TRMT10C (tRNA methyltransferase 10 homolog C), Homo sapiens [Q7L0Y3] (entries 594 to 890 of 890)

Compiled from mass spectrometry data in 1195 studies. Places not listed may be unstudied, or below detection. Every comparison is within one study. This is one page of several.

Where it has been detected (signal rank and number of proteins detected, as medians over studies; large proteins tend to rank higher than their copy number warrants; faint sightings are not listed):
• intestinal epithelial cell monolayers  no. 2400 of 5500 (1 study)
• ES-2 cells  no. 2200 of 4800 (1 study)
• esophagus  no. 2500 of 5900 (2 studies, 2100 to 2800)
• DAOY cells  no. 2500 of 5900 (2 studies, 1800 to 3100)
• H9 embryonic stem cells  no. 2200 of 4600 (1 study)
• H1688 cells  no. 1500 of 2200 (1 study)
• bone marrow mesenchymal stromal cells  no. 2300 of 4800 (2 studies, 2100 to 2400)
• LN-229 cells  no. 1700 of 2900 (1 study)
• pancreas  no. 2600 of 6200 (3 studies, 1500 to 3200)
• KGN cells  no. 2100 of 4100 (1 study)
• 143B cells  no. 2200 of 4500 (1 study)
• iPSC-derived midbrain progenitor cells  no. 2700 of 6700 (1 study)
• activated CD4+ T cells  no. 1900 of 3400 (1 study)
• macrophages  no. 2000 of 3600 (2 studies, 1700 to 2200)
• hTERT-BJ-5ta fibroblasts  no. 1600 of 2300 (1 study)
• nasal mucosa  no. 2100 of 4000 (1 study)
• honeycomb cyst airway  no. 2000 of 3500 (1 study)
• peripheral blood mononuclear cells  no. 2600 of 6100 (4 studies, 1700 to 3000)
• HGEK-16 gingival keratinocytes (Homo sapiens with Aggregatibacter aphrophilus with Aggregatibacter actinomycetemcomitans)  no. 1900 of 3300 (1 study)
• trophectoderm stem cells  no. 1800 of 3000 (1 study)
• brain  no. 2500 of 5700 (2 studies, 2100 to 2900)
• pancreatic tumor  no. 2900 of 7600 (3 studies, 490 to 2900)
• skin  no. 2400 of 5000 (2 studies, 2300 to 2400)
• vertebra  no. 2500 of 5700 (1 study)
• IMR-90 cells  no. 2900 of 7500 (1 study)
• hepatocyte spheroids  no. 1900 of 3200 (3 studies, 1500 to 2000)
• epidermis of skin equivalent  no. 2000 of 3700 (1 study)
• induced regulatory T cells  no. 2000 of 3500 (1 study)
• cerebral cortex  no. 2500 of 5500 (4 studies, 2200 to 2800)
• IMR-32 cells  no. 1900 of 3200 (1 study)
• brown adipocytes  no. 1900 of 3100 (1 study)
• anterior lens capsule  no. 2500 of 5500 (1 study)
• lung microvascular endothelial cells  no. 2300 of 4600 (1 study)
• hepatocyte-like cells  no. 2000 of 3300 (1 study)
• HMy2.C1R cells  no. 3000 of 7700 (1 study)
• pancreatic islets  no. 2600 of 5800 (2 studies, 2300 to 2900)
• testis  no. 2600 of 5700 (1 study)
• alveolar type 2 epithelial cells  no. 1800 of 2600 (1 study)
• pelvis  no. 2600 of 5400 (1 study)
• jejunal mucosa  no. 2800 of 6400 (1 study)
• Ishikawa cells  no. 2500 of 5400 (2 studies, 2400 to 2700)
• gingival fibroblasts (Homo sapiens with Human alphaherpesvirus 1)  no. 2500 of 5200 (1 study)
• mature monocyte-derived dendritic cells (Homo sapiens with human herpesvirus 2)  no. 2200 of 3800 (1 study)
• C3A cells  no. 2100 of 3400 (1 study)
• intestinal organoid monolayers (Homo sapiens with microbial community)  no. 2800 of 6300 (1 study)
• colon mucosa  no. 2300 of 4200 (3 studies, 1400 to 2400)
• H1944 cells  no. 1800 of 2700 (1 study)
• skin fibroblasts  no. 2400 of 4500 (6 studies, 2100 to 4700)
• IGROV1 cells  no. 2600 of 5200 (1 study)
• HFF-1 cells  no. 2700 of 5400 (3 studies, 2400 to 2800)
• exocrine pancreas  no. 2800 of 5800 (2 studies, 2500 to 3100)
• frontal cortex  no. 2700 of 5500 (2 studies, 2500 to 2900)
• exocrine pancreas parenchyma  no. 2800 of 5900 (1 study)
• nasal epithelium ALI culture (Homo sapiens with Severe acute respiratory syndrome coronavirus 2)  no. 2400 of 4300 (1 study)
• ovarian carcinoma  no. 2400 of 4400 (1 study)
• monocyte-derived macrophages  no. 2800 of 5800 (5 studies, 1400 to 3300)
• olfactory neuroepithelial cells  no. 2000 of 2900 (1 study)
• H226 cells  no. 2100 of 3100 (1 study)
• TIG-3 cells  no. 3000 of 6700 (1 study)
• placental villi  no. 2100 of 3200 (1 study)
• ChiPS4 cells  no. 2300 of 3900 (1 study)
• colon  no. 2600 of 4800 (3 studies, 2200 to 2700)
• nasal epithelium ALI culture  no. 2500 of 4300 (1 study)
• thymus  no. 2100 of 3100 (1 study)
• MDA-MB-415 cells  no. 2400 of 4000 (1 study)
• dentate gyrus  no. 2600 of 4900 (1 study)
• meibomian gland carcinoma cells  no. 2300 of 3800 (1 study)
• intracellular in epithelial cells (Pseudomonas aeruginosa with Homo sapiens)  no. 2500 of 4200 (1 study)
• intermediate monocytes  no. 2400 of 4100 (1 study)
• monocyte-derived mature dendritic cells (Homo sapiens with Human alphaherpesvirus 2)  no. 2400 of 3900 (1 study)
• breast  no. 3100 of 6600 (2 studies, 1900 to 4400)
• thyroid gland  no. 2500 of 4100 (2 studies, 2100 to 2800)
• A1847 cells  no. 2600 of 4400 (1 study)
• dermal fibroblasts  no. 3000 of 5800 (6 studies, 950 to 3800)
• placental villi (Homo sapiens with Zika virus)  no. 2200 of 3200 (1 study)
• subcutaneous adipose tissue  no. 2500 of 3900 (1 study)
• low-density neutrophils  no. 2300 of 3200 (1 study)
• myotubes  no. 2400 of 3700 (2 studies, 1600 to 3200)
• ACHN cells  no. 2300 of 3400 (1 study)
• SaOS-2 cells  no. 3000 of 5400 (2 studies, 2400 to 3500)
• cerebellum  no. 2500 of 3700 (1 study)
• monocyte-derived mature dendritic cells  no. 2500 of 3800 (1 study)
• monocytes  no. 2600 of 3900 (1 study)
• lung tumor  no. 3200 of 5700 (4 studies, 1900 to 3900)
• rectal cancer  no. 2700 of 4000 (1 study)
• temporal cortex  no. 3200 of 5300 (1 study)
• oral squamous cell carcinoma  no. 2900 of 4600 (1 study)
• skin-derived mast cells  no. 2800 of 4100 (1 study)
• kidney organoids  no. 2900 of 4200 (1 study)
• brain organoids (Homo sapiens with Oropouche virus)  no. 3200 of 5200 (1 study)
• articular chondrocytes  no. 3800 of 7200 (1 study)
• RCC4 cells  no. 3600 of 6300 (1 study)
• choroid plexus organoids  no. 3600 of 6300 (1 study)
• bile duct  no. 3200 of 4600 (1 study)
• SEM cells  no. 4200 of 8100 (1 study)
• EGI-1 cells  no. 3700 of 5800 (1 study)
• pancreatic stroma  no. 3700 of 5300 (1 study)

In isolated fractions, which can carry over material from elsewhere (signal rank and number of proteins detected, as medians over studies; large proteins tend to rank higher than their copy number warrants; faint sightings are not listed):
• SH-SY5Y cells, mitochondria  no. 120 of 3000 (1 study)
• K562 cells, mitochondria  no. 150 of 3100 (1 study)
• K562 cells, mitochondria soluble fraction  no. 130 of 2200 (1 study)
• HEK293T cells, mitochondria  no. 180 of 2800 (3 studies, 120 to 220)
• U2OS cells, mitochondria  no. 160 of 2100 (1 study)
• HEK293 cells, polysome fractions 9-10  no. 270 of 2900 (1 study)
• HAP1 cells, mitochondria  no. 270 of 2700 (1 study)
• SH-SY5Y cells, cell surface  no. 250 of 2300 (1 study)
• HEK293 cells, mitochondria  no. 320 of 3100 (6 studies, 130 to 860)
• HEK293F cells, microsomes  no. 340 of 3500 (1 study)
• PC-3 cells, membranes  no. 400 of 4600 (1 study)
• MOLM-13 cells, mitochondria  no. 300 of 2100 (1 study)
• RPMI 8226 cells, cell surface  no. 430 of 3400 (1 study)
• RS4;11 cells, cell surface  no. 400 of 2600 (1 study)
• induced pluripotent stem cells, mitochondria-enriched membranes  no. 450 of 3300 (1 study)
• U2OS cells, mitochondria-enriched membranes  no. 490 of 3900 (1 study)
• HCT116 cells, nucleus  no. 530 of 4100 (2 studies, 370 to 680)
• fibroblasts, organelles  no. 680 of 6700 (1 study)
• K562 cells, lysosomal insoluble fraction  no. 500 of 3600 (1 study)
• HCT116 cells, mitochondria  no. 370 of 1900 (2 studies, 250 to 480)
• HEK293 cells, soluble fraction  no. 590 of 4300 (1 study)
• myeloma plasma cells, cell surface  no. 420 of 2000 (1 study)
• K562 cells, lysosomes  no. 570 of 3700 (1 study)
• fibroblasts, organelles (Homo sapiens with Murine respirovirus)  no. 800 of 6700 (1 study)
• EBV B lymphoblastoid cells, cell surface  no. 520 of 2700 (1 study)
• AMO-1 cells, cell surface  no. 540 of 3000 (2 studies, 320 to 770)
• KU812 cells, RNA-binding proteome  no. 370 of 1400 (1 study)
• H1299 cells, nuclear inclusions  no. 580 of 3300 (1 study)
• HEK293T cells, gel filtration complex fractions  no. 410 of 1500 (1 study)
• U2OS cells, mitochondrial membranes  no. 640 of 3600 (1 study)
• HEK293 cells, nucleoplasm  no. 660 of 3700 (2 studies, 410 to 900)
• BEL-1 cells, cell surface  no. 520 of 2300 (1 study)
• fibroblasts, nucleus  no. 900 of 6600 (1 study)
• BV-173 cells, cell surface  no. 580 of 2500 (1 study)
• KOPN-8 cells, cell surface  no. 530 of 2100 (1 study)
• fibroblasts, nucleus (Homo sapiens with Murine respirovirus)  no. 940 of 6600 (1 study)
• HEK293 cells, polysome fractions 11-20  no. 560 of 2300 (1 study)
• iPSC-derived cortical neurons, insoluble fraction  no. 680 of 3200 (1 study)
• L363 cells, cell surface  no. 670 of 3000 (1 study)
• HD-MB03 cells, nucleus  no. 600 of 2200 (1 study)
• K562 cells, mitochondria insoluble fraction  no. 680 of 2700 (1 study)
• MDS-L cells, nucleus  no. 660 of 2400 (1 study)
• TOM-1 cells, cell surface  no. 650 of 2300 (1 study)
• HEK293T cells, FUS droplets  no. 690 of 2400 (1 study)
• HCT116 cells, cytoplasm  no. 770 of 2700 (1 study)
• engineered vascular tissue, ECM-enriched extract (guanidine)  no. 1300 of 7800 (1 study)
• NCCIT cells, membranes  no. 870 of 3400 (1 study)
• HEK293T cells, REEP5-positive ER membrane vesicles  no. 930 of 3700 (1 study)
• K562 cells, NP-40-soluble fraction  no. 1100 of 5400 (1 study)
• glioblastoma cells, mitochondria-associated membranes  no. 1400 of 7500 (1 study)
• LAPC-4 cells, extracellular vesicles  no. 1300 of 5600 (1 study)
• BLaER1 cells, chromatin  no. 1200 of 4800 (1 study)
• metastatic melanoma tissue, extracellular vesicles  no. 1400 of 6000 (1 study)
• 16HBE14o- cells, microvesicles  no. 1100 of 3800 (1 study)
• engineered vascular tissue, soluble extract  no. 1700 of 8100 (1 study)
• Huh7 cells, cytoplasm  no. 1700 of 5700 (1 study)

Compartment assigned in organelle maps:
• mitochondrion  U2OS cells, NCI-H1975 cells, NCI-H2009 cells, Flp-In 293 cells, MRC-5 cells, fibroblasts, HFFF2 cells, liver, HEK293 cells, SGBS adipocytes, THP-1 cells, iNeurons, iPSC-CMs, CFBE41o- cells, A549 cells

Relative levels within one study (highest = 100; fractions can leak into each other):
• T47D cells 100, BT-20 cells 94, SUM149PT cells 80, MCF7 cells 68, down to HCC38 cells 45
• HCC2157 cells 100, BT-549 cells 71, HCC1599 cells 59, HCC1937 cells 57, down to MDA-MB-231 cells 51
• induced pluripotent stem cells 100, embryoid bodies 82, foreskin fibroblasts 47
• RS4;11 cells cell surface 100, EBV B lymphoblastoid cells cell surface 82, BEL-1 cells cell surface 64, KOPN-8 cells cell surface 62, down to REH cells cell surface 34
• PLB-985 cells 100, HL-60 cells 93, HEL92.1.7 cells 93, SET-2 cells 92, down to ML-2 cells 49
• MN-60 cells 100, 697 cells 78, RPMI-8402 cells 71, NALM-6 cells 71, down to COG-LL-394h cells 29
• KYSE-270 cells 100, SU.86.86 cells 54, TT cells 40, COR-L24 cells 33
• HEK293T cells 100, HCT116 cells 83, U2OS cells 61, RPE1 cells 40
• HuH-1 cells 100, HuH-6 cells 86, SNU-182 cells 82, PLC/PRF/5 cells 82, down to HLF cells 36
• SK-MEL-2 cells 100, NCI-H1975 cells 96, SK-MEL-147 cells 88, A431 cells 73, down to LPS141 cells 49
• HuH-1 cells 100, PH5CM-LTb1 cells 89, Huh-6 cells 85, SNU-182 cells 82, down to HLF cells 35
• NIH:OVCAR-3 cells 100, KURAMOCHI cells 79, OVSAHO cells 72, CaOV3 cells 56, down to IGROV1 cells 34
• fractions of neural stem cells: cytosol 100, whole 92, nucleus 30
• MCF10A cells 100, BT-549 cells 80, MDA-MB-231 cells 40
• fractions of HEK293T cells: REEP5-positive ER membrane vesicles 100, whole 57, microsomes 28
• fractions of HEK293T cells: whole 100, SEC61b-positive ER membrane vesicles 75, microsomes 36
• fractions of MDA-MB-231 cells: motile vesicles 100, blebbisomes 39, large extracellular vesicles 8, small extracellular vesicles 3

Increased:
• EBV infection (2 days) vs uninfected — primary B cells isolated from human peripheral blood and cultured — 1.8× (n=3)
• EBV infection (4 days) vs uninfected — primary B cells isolated from human peripheral blood and cultured — 2.1× (n=3)
• EBV infection (7 days) vs uninfected — primary B cells isolated from human peripheral blood and cultured — 1.8× (n=3)
• EBV infection (14 days) vs uninfected — primary B cells isolated from human peripheral blood and cultured — 1.6× (n=3)
• EBV infection (28 days) vs uninfected — primary B cells isolated from human peripheral blood and cultured — 1.5× (n=3)
• ARDS vs healthy control — sorted CD14++CD16- classical blood monocytes of adults — 6.4× (n=4)
• adipogenic differentiation (14 days) vs undifferentiated — human bone marrow-derived mesenchymal stromal cells expanded in culture — 2.4× (n=5)
• triple-negative breast tumor vs matched adjacent non-tumor tissue — surgically resected breast tissue from patients with triple-negative breast cancer — 2.2× (n=9)
• colorectal cancer tumor vs adjacent normal tissue — colon tissue from colorectal cancer patients — 1.6× (n=45)
• 90 days of differentiation vs undifferentiated stem cells — human neocortex-derived neuroepithelial stem cell cultures — 2.2× (n=3)
• 120 days of differentiation vs undifferentiated stem cells — human neocortex-derived neuroepithelial stem cell cultures — 1.5× (n=2)
• rosiglitazone vs solvent control — adipocytes differentiated in culture from stromal vascular fraction cells of human subcutaneous adipose tissue — 3.3× (n=7)
• STIL vs FOXJ1-negative epithelium — laser-microdissected epithelial cells from human fallopian tube lesions and high-grade serous carcinoma — 1.5× (n=8)
• invasive carcinoma vs FOXJ1-negative epithelium — laser-microdissected epithelial cells from human fallopian tube lesions and high-grade serous carcinoma — 2× (n=6)
• 5 µM FRB44 vs untreated — patient-derived GNS166 glioma stem cells cultured as adherent neural stem cell cultures — 2.1× (n=4)
• 5 µM FRB56 vs untreated — patient-derived GNS166 glioma stem cells cultured as adherent neural stem cell cultures — 2× (n=4)
• MFN2-FLAG re-expression vs MFN2 knockout — human HEK293 cells — 1.5× (n=5)
• hypoxia (1% O2, 1 week) vs normoxia (21% O2) — human HEK293 wild-type cells — 1.5× (n=3)
• HCMV infection (72 h) vs mock, in wild-type cells — human HFF-1 foreskin fibroblasts — 1.8× (n=4)
• HCMV infection (72 h) vs mock, in ZAP knockout cells — human HFF-1 foreskin fibroblasts — 1.8× (n=4)
• narciclasine (24 h) vs DMSO — human HMC3 microglial cells — 2.1× (n=3)
• Torin2 (24 h) vs DMSO — human HMC3 microglial cells — 1.9× (n=3)
• iPSC 201B7 vs parental dermal fibroblasts — human induced pluripotent stem cells 201B7 vs human dermal fibroblasts HDF1388 in culture — 3× (n=3)
• day 4 of differentiation vs day 0 iPSCs — human Ff-I01 iPSCs differentiated into hepatocyte-like cells in 2D culture — 1.6× (n=2)
• day 7 of differentiation vs day 0 iPSCs — human Ff-I01 iPSCs differentiated into hepatocyte-like cells in 2D culture — 1.8× (n=3)
• day 9 of differentiation vs day 0 iPSCs — human Ff-I01 iPSCs differentiated into hepatocyte-like cells in 2D culture — 1.4× (n=3)
• day 13 of differentiation vs day 0 iPSCs — human Ff-I01 iPSCs differentiated into hepatocyte-like cells in 2D culture — 1.4× (n=3)
• day 17 of differentiation vs day 0 iPSCs — human Ff-I01 iPSCs differentiated into hepatocyte-like cells in 2D culture — 2× (n=2)
• chronic BRAF-inhibitor resistant vs parental, both DMSO-treated — human K029A melanoma cells — 1.3× (n=3)
• differentiation day 4 (96 h) vs proliferating myoblasts (day -1) — immortalized human KM155C25 skeletal muscle satellite cells — 1.3× (n=3)
• hepatocellular carcinoma tumor vs adjacent non-tumor tissue — liver tissue from patients with hepatocellular carcinoma — 1.9× (n=124)
• stimulation (anti-CD3/CD28, IL-12, IL-18, 18 h) vs IL-2 only — IL-2 expanded human MAIT cells isolated from blood and cultured — 1.5× (n=4)
• day 10 vs day 1 of differentiation, with IGF1 — primary human myotubes differentiated in culture from skeletal muscle myoblasts in serum-free medium — 1.9× (n=4)
• day 59 duct-like organoids vs day 13 pancreatic progenitors — pancreatic cells differentiated in vitro from human embryonic stem cell line HUES8 — 1.4× (n=3)
• retinoic acid in 10% FBS for 6 days vs undifferentiated — human SH-SY5Y neuroblastoma cells — 1.5× (n=3)
• MVA infection with cytosine arabinoside (12 h) vs mock-infected (12 h) — PMA-differentiated human THP-1 macrophages — 1.3× (n=2)
• TBXT-inhibiting DARPin D4 vs control DARPin E3_5, both with non-targeting sgRNA — human UM-Chor1 chordoma cells expressing Cas9 — 1.5× (n=3)

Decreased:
• PeS-9 (4 µM, 48 h) vs DMSO vehicle — human 22Rv1 prostate cancer cells — 1.7× (n=3)
• day 43 vs day 0 of differentiation — human cerebral organoids derived from stem cells — 1.4× (n=4)
• GC7 vs untreated — human DU145 prostate cancer cells — 3× (n=3)
• embryoid body differentiation vs undifferentiated stem cells — embryoid bodies differentiated from human HS980 embryonic stem cells vs human HS980 embryonic stem cells — 1.6× (n=3)
• gefitinib-resistant HCC827/GR vs parental HCC827 — human HCC827 lung adenocarcinoma cells — 1.8× (n=3)
• MLN4924 vs DMSO in complete medium — human HEK293T cells — 1.6× (n=4)
• day 12 of hepatogenic differentiation vs day 0 undifferentiated — human induced pluripotent stem cells undergoing hepatogenic differentiation — 2.6× (n=4)
• day 12 of HC3X differentiation vs day 0 undifferentiated — human induced pluripotent stem cells undergoing hepatogenic differentiation — 2.5× (n=4)
• day 20 of HC3X differentiation vs day 0 undifferentiated — human induced pluripotent stem cells undergoing hepatogenic differentiation — 2.5× (n=4)
• HNF4A DNA-binding domain deletion vs wild type, at day 9 — hepatic progenitor cells (day 9 of differentiation) derived from human embryonic stem cells — 1.6× (n=4)
• PSTK knockout vs wild type — human HT-1080 cells — 1.6× (n=5)
• PSTK knockout vs wild type, both treated with BSO — human HT-1080 cells — 1.5× (n=5)
• day 7 vs day 0 of differentiation — human imBMEP-A immortalized bone marrow erythroid progenitor cells — 2.1× (n=8)
• hydrogen peroxide (2 h, lysed 24 h later) vs untreated — proliferative early-passage human IMR90 lung fibroblasts — 1.6× (n=3)
• induced hepatocytes vs iPSCs, both control — induced hepatocytes differentiated from human iPSCs in culture vs human induced pluripotent stem cells — 1.8× (n=5)
• day 8 vs day 0 of neuronal differentiation — H9 human embryonic stem cells differentiating into induced neurons by NGN2 induction — 1.9× (n=2)
• day 10 vs day 0 of neuronal differentiation — H9 human embryonic stem cells differentiating into induced neurons by NGN2 induction — 2.1× (n=2)
• day 12 vs day 0 of neuronal differentiation — H9 human embryonic stem cells differentiating into induced neurons by NGN2 induction — 1.5× (n=2)
• MYLIP knockdown vs non-targeting control — lysosomes isolated by Lyso-IP from human K562 CRISPRi cells (total lysosomal extract) — 1.4× (n=3)
• LNCaP prostate cancer cells vs benign RWPE-1 cells, both in MEM — human LNCaP prostate cancer cells vs human RWPE-1 benign prostate epithelial cells — 1.5× (n=3)
• TGF-β1 (10 days) vs untreated — human MCF10A cells — 1.3× (n=2)
• long-term estrogen-deprived (LTED) cells in their own estrogen-free medium vs parental cells in normal medium — human MCF7 breast cancer cells — 1.6× (n=3)
• TR-57 (150 nM, 48 h) vs DMSO vehicle — human MDA-MB-231 triple-negative breast cancer cells — 2.2× (n=11)
• MDA-MB-231 triple-negative breast cancer cells vs non-tumorigenic MCF-10A cells — human MDA-MB-231 breast cancer cells vs human MCF-10A breast epithelial cells — 2.5× (n=9)
• 100 nM crenolanib vs DMSO control — human MOLM-14 acute myeloid leukemia cells — 1.5× (n=3)
• neural progenitor cells vs pluripotent stem cells — neural progenitor cells differentiated from human induced pluripotent stem cells vs human induced pluripotent stem cells — 1.9× (n=6)
• day 8 vs day 0 of neuronal induction, 2D culture — human ReNcell neural stem cells differentiated into neurons — 1.4× (n=2)
• 10 µM TCBPA vs DMSO (4 days) — in vitro differentiated human SGBS adipocytes — 1.6× (n=4)
• 10 µM TBBPA vs DMSO (8 days) — in vitro differentiated human SGBS adipocytes — 4.1× (n=4)
• 10 µM TCBPA vs DMSO (8 days) — in vitro differentiated human SGBS adipocytes — 2.8× (n=4)
• differentiated vs undifferentiated, wild type — human SH-SY5Y neuroblastoma cells — 1.6× (n=3)
• MZ1-resistant vs parental — human SUM159 breast cancer cells — 1.6× (n=4)
• reconditioning with whole blood vs decellularized — tissue-engineered human veins — 1.5× (n=15)

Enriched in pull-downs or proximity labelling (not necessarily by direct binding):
• HA-SARS-CoV ORF9b pull-down vs control pull-down — anti-HA pull-downs from human A549 cells expressing HA-tagged viral proteins — 2.2× (n=4)
• 3xFLAG-AMBRA1 pull-down vs 3xFLAG alone — anti-FLAG pull-downs from human CHLA-266 atypical teratoid rhabdoid tumor cells — 2.4× (n=5)
• TCL1A antibody pull-down vs IgG isotype control — immunoprecipitates from human chronic lymphocytic leukemia cells vs immunoprecipitates from human B-cell lysates — 6.1× (n=3)
• BirA*-GR pull-down vs BirA* alone, both with dexamethasone — BioID streptavidin pull-downs of BirA*-GR from human Flp-In T-REx 293 cells vs streptavidin pull-downs of BirA* control from human Flp-In T-REx 293 cells — 8.7× (n=2)
• BirA*-GR pull-down vs BirA* alone, both vehicle-treated — BioID streptavidin pull-downs of BirA*-GR from human Flp-In T-REx 293 cells vs streptavidin pull-downs of BirA* control from human Flp-In T-REx 293 cells — 15× (n=2)
• TOM20-miniTurbo BioID vs CPT1A-miniTurbo BioID control — streptavidin pull-downs of biotinylated proteins from human HCT116 cells expressing endogenous miniTurbo fusions — 21× (n=2)
• ZCCHC4-GFP pull-down vs GFP alone — anti-GFP pull-downs from human HEK293 cells expressing ZCCHC4-GFP vs anti-GFP pull-downs from human HEK293 cells expressing GFP — quantified only in ZCCHC4-GFP (n=6)
• UV crosslinked vs non-crosslinked — poly(A) RNA-bound proteins from mitochondria isolated from 4-thiouridine-labelled human HEK293e cells — 8.3× (n=6)
• MTS-APEX2 labelling pull-down vs negative control — streptavidin pull-downs of biotin-labelled proteins from human HEK293 cells expressing mitochondrial matrix-targeted APEX2 — 22× (n=3)
• wild-type TTP-APEX2 pull-down vs GFP-APEX2 pull-down — streptavidin pull-downs of APEX2-labelled proteins from human HEK293 cells expressing APEX2-fused constructs — 3.7× (n=3)
• TOP3A-BirA*-HA BioID vs COX8 presequence-BirA*-HA BioID — streptavidin BioID pull-downs from mitochondria isolated from human Flp-In T-REx 293 cells expressing TOP3A-BirA*-HA vs streptavidin BioID pull-downs from mitochondria isolated from human Flp-In T-REx 293 cells expressing COX8 presequence-BirA*-HA — 6.7× (n=3)
• AMP-Rlig1 pull-down vs bead control, menadione-treated cells — pull-downs with recombinant AMP-Rlig1 from lysates of human HEK293 Rlig1-knockout cells vs pull-downs with beads alone from lysates of human HEK293 Rlig1-knockout cells — 3.7× (n=3)
• TurboID-RNF10 (24 h) pull-down vs TurboID-eGFP (6 h induction) pull-down — streptavidin pull-downs of biotinylated proteins from human HEK293 Flp-In cells expressing TurboID-RNF10 vs streptavidin pull-downs of biotinylated proteins from human HEK293 Flp-In cells expressing TurboID-eGFP — 4.1× (n=3)
• anti-SSBP1 antibody vs control IgG — antibody-guided proximity-labeling pull-downs from human HEK293T cells — 12× (n=3)
• TRMT112-BirA* pull-down vs BirA* alone — BioID streptavidin pull-downs from human HEK293T cells — quantified only in TRMT112 WT (n=5)
• TRMT112-BirA* pull-down vs eGFP-BirA* — BioID streptavidin pull-downs from human HEK293T cells — quantified only in TRMT112 WT (n=5)
• HA-NS1 (F103/M106, G184) pull-down vs untransfected control — anti-HA pull-downs from human HEK293T cells — 4.5× (n=4)
• Flag-p62 pull-down vs empty vector pull-down — anti-Flag pull-downs from human HEK293T cells — 5.1× (n=3)
• Pt1 RNA bait pull-down vs scrambled RNA bait pull-down — RNA bait pull-downs on oligo(dT) beads from human HEK293T cell lysate — 2.3× (n=3)
• FLAG-MAPK1 pull-down vs empty vector pull-down — anti-FLAG pull-downs from human HKE3 colon cancer cells — 3.9× (n=6)
• EVI1 IP vs IgG IP, in 4x PLASS control cells — anti-EVI1 immunoprecipitates from nuclear lysates of human MUTZ3 cells vs IgG control immunoprecipitates from nuclear lysates of human MUTZ3 cells — quantified only in EVI1 IP PLASS (n=3)
• surface-biotinylated capture vs control capture, hypoxia — streptavidin pull-downs from patient-derived glioblastoma culture U3017MG — quantified only in Surface hypoxia (n=3)
• endocytosed biotinylated capture vs control capture, hypoxia — streptavidin pull-downs from patient-derived glioblastoma culture U3017MG — quantified only in Endocytosed hypoxia (n=3)
• Flag-VHL pull-down vs control pull-down — anti-FLAG pull-downs from human RCC4 cells — quantified only in Flag-VHL (n=3)
• GFP-WDR34 full-length pull-down vs GFP alone — anti-GFP pull-downs from human hTERT-RPE1 WDR34-knockout cells stably expressing GFP-tagged proteins — 2.1× (n=2)
• ORF57::mCherry pull-down vs mCherry alone, untreated — anti-RFP pull-downs from human SH-SY5Y cells expressing ORF57::mCherry vs anti-RFP pull-downs from human SH-SY5Y cells expressing mCherry — 2.5× (n=4)
• ORF57::mCherry pull-down vs mCherry alone, both with 300 µM sodium arsenite for 90 min — anti-RFP pull-downs from human SH-SY5Y cells expressing ORF57::mCherry vs anti-RFP pull-downs from human SH-SY5Y cells expressing mCherry — 2.2× (n=4)
• HA-NPHP4 wild-type pull-down vs HA-GFP alone — anti-HA pull-downs from human SK-N-BE2 neuroblastoma cells expressing HA-tagged proteins — 2.1× (n=4)
• HA-NPHP4 S862N pull-down vs HA-GFP alone — anti-HA pull-downs from human SK-N-BE2 neuroblastoma cells expressing HA-tagged proteins — 2.4× (n=4)
• G3BP1-APEX vs NES-APEX pull-down, both with QUMA-1 and arsenate stress — streptavidin pull-downs of APEX-biotinylated proteins from tetracycline-induced human U2OS cells under sodium arsenate stress — 2.4× (n=4)

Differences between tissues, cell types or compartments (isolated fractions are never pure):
• embryonal carcinoma cells vs foreskin fibroblasts — Homo sapiens — 2.1× higher (n=3)
• density fraction 7 (mitochondria-enriched EVs) vs fraction 4 (endo-lysosomal-enriched EVs) — extracellular vesicles isolated by density gradient from postmortem brain tissue of individuals with Alzheimer's disease — 3.8× higher (n=8)
• immune-enriched vs tumor-enriched cellular neighborhood — archival FFPE triple-negative breast cancer tissue, laser-microdissected cellular neighborhoods — 1.6× lower (n=4)
• cancer-associated fibroblasts vs cancer cell lines — Homo sapiens — 1.8× lower (n=3)
• membrane/organelle fraction vs cytosol, resting cells — Homo sapiens CD4+ T cells — 4× higher (n=3)
• nucleus vs cytoplasm in mock-infected cells — Homo sapiens cultured cells — 9.1× lower (n=4)
• fibroblasts vs embryonic stem cells — Homo sapiens — 1.7× lower (n=3)
• fibroblasts vs iPSCs — Homo sapiens — 2.1× lower (n=3)
• foreskin fibroblasts vs H9 embryonic stem cells — Homo sapiens — 1.5× lower (n=3)
• foreskin fibroblasts vs HS980 embryonic stem cells — Homo sapiens — 1.6× lower (n=3)
• nuclear fraction vs cytoplasmic fraction — Homo sapiens HEK293F cells — 2.2× lower (n=4)
• microsomes vs cell lysate — human HEK293T cells expressing cleavable epitope-tagged REEP5 — 2.1× lower (n=3)
• microsomes vs cell lysate — human HEK293T cells expressing cleavable epitope-tagged SEC61b — 2.9× lower (n=3)
• HLE cells vs PH5CH hepatocytes — Homo sapiens — 1.7× lower (n=3)
• HUVECs vs iPSCs — Homo sapiens — 2.1× lower (n=3)
• liver sinusoidal endothelial cells vs hepatocytes — Homo sapiens — 2.9× lower (n=3)
• MoVes vs small EVs — extracellular vesicles from human MDA-MB-231 breast cancer cells — 31× higher (n=3)
• nucleus vs whole cell input — human neural stem cells — 3.1× lower (n=4)
• nucleus vs cytosol — human neural stem cells — 3.3× lower (n=4)
• hSYN1::dTomato+ neurons vs SOX2::EGFP+ progenitors at day 60 — Homo sapiens — 1.5× higher (n=3)
• hSYN1::dTomato+ neurons vs SOX2::EGFP+ progenitors at day 90 — Homo sapiens — 1.7× higher (n=3)
• hSYN1::dTomato+ neurons vs SOX2::EGFP+ progenitors at day 120 — Homo sapiens — 1.4× higher (n=3)
• PC3 vs 22RV1 cells, both vehicle controls in full medium — Homo sapiens — 1.8× higher (n=2)

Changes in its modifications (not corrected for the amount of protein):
• K265 acetylation (Q7L0Y3): HDAC3 knockout with catalytically inactive HDAC3 vs wild type — human HAP1 cells — 1.3× lower (n=3)
• K276 acetylation (Q7L0Y3): MS-275 (3 µM, 24 h) vs untreated — human HAP1 cells — 1.3× higher (n=3)
• S72 phosphorylation (Q7L0Y3): copanlisib plus subasumstat (24 h) vs vehicle control (24 h) — human pancreatic ductal adenocarcinoma cells — 1.7× higher (n=3)